**malP (Maltodextrin phosphorylase) in Escherichia coli**

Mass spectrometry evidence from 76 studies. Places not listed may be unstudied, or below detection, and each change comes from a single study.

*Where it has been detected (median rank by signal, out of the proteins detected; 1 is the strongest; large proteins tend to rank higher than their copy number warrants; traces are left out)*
cultured cells (Escherichia coli with Piromyces finnis); no. 87 of 1600 (1 study)
cultured cells (Escherichia coli with Escherichia virus T7); no. 230 of 2700 (1 study)
adhered cells; no. 150 of 1000 (1 study)
cultured cells; no. 340 of 1700 (63 studies, middle half 190 to 460)
biofilm; no. 470 of 2100 (2 studies, 410 to 540)
cultured cells (Escherichia coli with Eggerthella lenta); no. 440 of 1300 (1 study)
cultured cells (Escherichia coli with Escherichia phage hildybeyeler); no. 650 of 2400 (1 study)

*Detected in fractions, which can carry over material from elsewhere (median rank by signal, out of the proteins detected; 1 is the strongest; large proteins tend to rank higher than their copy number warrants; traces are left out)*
cultured cells, membrane vesicles, gradient fraction 2; no. 35 of 760 (1 study)
cultured cells, inclusion bodies; no. 68 of 1100 (1 study)
cultured cells, membrane vesicles, gradient fraction 3; no. 110 of 1600 (1 study)
cultured cells, membrane vesicles, gradient fraction 11; no. 140 of 1900 (1 study)
cultured cells, membranes; no. 240 of 2000 (1 study)
cultured cells, membrane vesicles, gradient fraction 4; no. 250 of 2000 (1 study)
cultured cells, ribosomes; no. 160 of 660 (1 study)
cultured cells, membrane vesicles; no. 250 of 1500 (1 study)
cultured cells, protein aggregates; no. 330 of 2400 (1 study)
cultured cells, membrane vesicles, gradient fraction 5; no. 320 of 2000 (1 study)
colony biofilm, outer membrane and extracellular matrix; no. 180 of 610 (1 study)
cultured cells, membrane vesicles, gradient fraction 7; no. 330 of 2000 (1 study)
cultured cells, membrane vesicles, gradient fraction 8; no. 340 of 2000 (1 study)
cultured cells, membrane vesicles, gradient fraction 6; no. 340 of 2000 (1 study)
cultured cells, soluble high molecular weight fraction; no. 320 of 1800 (1 study)
cultured cells, insoluble fraction; no. 310 of 1500 (2 studies, 170 to 450)

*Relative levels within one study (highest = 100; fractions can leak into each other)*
fractions of cultured cells: membrane vesicles, gradient fraction 2 100, membrane vesicles, gradient fraction 3 55, membrane vesicles, gradient fraction 11 44, membrane vesicles, gradient fraction 4 32, down to membrane vesicles, gradient fraction 6 21

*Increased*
Escherichia coli K-12 DH5α cells grown in M9LB medium; early stationary phase vs exponential phase: 1.5-fold (n=3)
OOPS interphase (protein-RNA adducts) from UV-cross-linked Escherichia coli K-12 DH5α cells grown in M9LB medium; early stationary phase vs exponential phase: 1.6-fold (n=3)
Escherichia coli K-12 MG1655 cultures; 5x rnpA49 amplification vs rnpA49 parent, both at 30 C: 1.9-fold (n=2)
engineered formatotrophic Escherichia coli K4 strains carrying the mevalonate pathway plasmid; K4M* strain vs K4e parental strain, during mevalonate production: 1.8-fold (n=4)
engineered formatotrophic Escherichia coli K4 strains carrying the mevalonate pathway plasmid; evolved K4Me1 vs K4e parental strain, during mevalonate production: 2.5-fold (n=4)
human SNU-C5 colorectal cancer cells; EPEC-0 infection (2 h) vs uninfected: 3.2-fold (n=2)
human SNU-C5 colorectal cancer cells; EPEC-1 infection (2 h) vs uninfected: 16-fold (n=2)
human SNU-C5 colorectal cancer cells; EPEC-2 infection (2 h) vs uninfected: 15-fold (n=2)
human SNU-C5 colorectal cancer cells; EPEC-1 TirAA infection (2 h) vs uninfected: 18-fold (n=2)

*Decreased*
Escherichia coli MG1655 cells grown in LB; dnaKJ deletion vs wild type: 3.3-fold (n=2)
Escherichia coli MG1655 cells grown in LB; dnaKJ and lon deletion vs wild type: 4-fold (n=2)
Escherichia coli BW25113 cultures carrying the pMW118 vector; CP4-57 prophage deletion vs wild type, both with pMW118 vector: 1.6-fold (n=3)
Escherichia coli BW25113 cultures carrying the pMW118 vector; ssrA deletion vs wild type, both with pMW118 vector: 1.6-fold (n=3)
Escherichia coli MG1655 cultures; ssrA deletion vs wild type, mid-log in LB: 1.5-fold (n=3)
Escherichia coli K-12 cells; editing-deficient IleRS vs wild-type IleRS, both with clpB deletion and valine added: 2.4-fold (n=4)
Escherichia coli K-12 cells; valine added vs no addition, editing-deficient IleRS with clpB deletion: 2.4-fold (n=4)
Escherichia coli K-12 cells; norvaline added vs no addition, editing-deficient IleRS with clpB deletion: 1.6-fold (n=4)
Escherichia coli K-12 cells; valine added vs no addition, editing-deficient IleRS: 2.5-fold (n=4)
Escherichia coli K-12 cells; norvaline added vs no addition, editing-deficient IleRS: 1.8-fold (n=4)
uropathogenic Escherichia coli CFT073 cells grown in MOPS glucose minimal medium; fur ryhB double deletion vs wild type, anaerobic growth: 1.5-fold (n=3)
uropathogenic Escherichia coli CFT073 cells grown in MOPS glucose minimal medium; aerobic vs anaerobic growth, wild type: 1.5-fold (n=3)
Escherichia coli K-12 cells growing in LB; 90 min outgrowth vs stationary phase (0 min): 2-fold (n=2)
extraintestinal pathogenic Escherichia coli strain UTI89 grown in LB to mid-log phase; miaA deletion vs wild type: 9.3-fold (n=3)
Escherichia coli K-12 MG1655 cells grown in Gutnick minimal medium and nitrogen-starved for 24 h; hfq deletion vs wild type: 2.3-fold (n=3)
Escherichia coli ATCC 25922 grown to early stationary phase in Mueller-Hinton broth; nitroxoline-resistant mutant M1 vs wild type: 7.8-fold (n=4)
Escherichia coli ATCC 25922 grown to early stationary phase in Mueller-Hinton broth; nitroxoline-resistant mutant M7 vs wild type: 6.2-fold (n=4)
Escherichia coli ATCC 25922 grown to early stationary phase in Mueller-Hinton broth; nitroxoline-resistant mutant M10 vs wild type: 30-fold (n=4)
Escherichia coli ATCC 25922 cultures in LB medium; recA deletion vs wild type, both treated with ciprofloxacin: 2.3-fold (n=6)
Escherichia coli clinical isolate FI14 cultures in LB medium; recA deletion vs wild type, both treated with ciprofloxacin: 3.2-fold (n=6)
Escherichia coli BW25113 cells grown anaerobically in LB with nitrate; tusA deletion vs wild type: 2.3-fold (n=3)
Escherichia coli BW25113 cells grown anaerobically in LB with nitrate; mnmA deletion vs wild type: 3-fold (n=3)
Escherichia coli K-12 MG1655 cultures in minimal medium; 0.95 mM glyphosate from start (chronic) vs vehicle control: 1.5-fold (n=3)
Escherichia coli cells grown in M9 minimal medium; glucose plus casamino acids vs glucose only, strain LY177: 1.5-fold (n=3)

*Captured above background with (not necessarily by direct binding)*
anti-FLAG pull-downs from Escherichia coli K12 lysate with TEV elution; RpoB-SPA pull-down vs untagged K12 mock pull-down: 40-fold (n=3, technical repeats)
soluble lysate of Escherichia coli on Ni-NTA columns; Resc4 pull-down vs column without bait: 7.7-fold (n=2)